## Phosphatidylcholine and sphingomyelin species in fifty-cell pools of human prostate cell lines

Pools of fifty cells were sorted by flow cytometry from four cultured human prostate cell lines: three derived from prostate cancers (DU145, LNCaP and PC3) and one non-tumorigenic immortalised prostate epithelial line (PNT1). The pools were analysed by direct-infusion shotgun lipidomics using a precursor-ion scan for m/z 184, the phosphocholine head-group fragment, so only choline-containing lipids, phosphatidylcholines (PC) and sphingomyelins (SM), are detected. Species are named by total carbons and double bonds, not by individual fatty acyl chains.

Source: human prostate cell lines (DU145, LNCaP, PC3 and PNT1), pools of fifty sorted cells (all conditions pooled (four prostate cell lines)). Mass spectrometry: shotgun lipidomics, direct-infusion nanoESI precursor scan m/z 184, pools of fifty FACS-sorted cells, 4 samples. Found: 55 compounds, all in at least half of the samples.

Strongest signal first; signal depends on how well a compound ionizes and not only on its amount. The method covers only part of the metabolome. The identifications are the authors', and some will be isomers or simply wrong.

1. PC 34:1
2. PC 36:2
3. PC 32:1
4. PC 34:2
5. PC 36:1
6. PC 33:1
7. PC 32:0
8. SM 34:1;O2
9. PC 36:3
10. SM 42:2;2O
11. PC O-36:2
12. PC 38:2
13. PC O-36:1
14. PC 30:0
15. PC 38:5
16. PC 38:4
17. PC 36:4
18. PC 38:6
19. PC 38:3
20. PC 40:7
21. PC 40:6
22. SM 42:1;2O
23. PC 33:0
24. PC 32:2
25. PC O-38:5: detected in 3 of 4
26. PC O-38:2
27. PC O-36:4: detected in 3 of 4
28. PC O-38:4
29. PC O-38:6: detected in 3 of 4
30. PC 40:5
31. PC O-40:3
32. PC O-38:3
33. PC O-36:3
34. PC 34:3
35. PC O-40:6: detected in 3 of 4
36. PC O-40:7: detected in 3 of 4
37. PC 36:5: detected in 3 of 4
38. SM 34:0;O2
39. PC O-36:5: detected in 3 of 4
40. SM 34:2;O2
41. PC 40:8: detected in 3 of 4
42. PC 40:4
43. PC 40:2: detected in 3 of 4
44. PC O-40:5: detected in 3 of 4
45. PC O-40:8
46. PC 40:3
47. PC O-38:1
48. PC 28:0
49. PC 30:1: detected in 3 of 4
50. PC 38:7: detected in 3 of 4
51. PC O-40:2
52. PC O-36:0: detected in 3 of 4
53. PC 36:0: detected in 3 of 4
54. PC O-40:4: detected in 3 of 4
55. SM 32:1;O2: detected in 3 of 4

PC 34:1, most likely palmitoyl-oleoyl PC, is the leading species, followed by PC 36:2 and PC 32:1, a typical pattern for cultured cells rich in monounsaturated fatty acids. SM 34:1;O2, the usual d18:1/16:0 sphingomyelin, is the most prominent sphingomyelin, and ether-linked PCs (PC O-) make up a noticeable series. The four cell lines differ in their PC composition, so this combined list averages over distinct profiles, and odd-chain species such as PC 33:1 may partly overlap in mass with ether species.